## Docosahexaenoyl ethanolamide

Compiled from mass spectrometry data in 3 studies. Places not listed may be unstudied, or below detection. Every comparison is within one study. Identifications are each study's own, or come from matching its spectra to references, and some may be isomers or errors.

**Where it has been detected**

blood plasma (Mirounga angustirostris)	1 study
heart (Mus musculus)	1 study
right ventricle (Rattus norvegicus)	1 study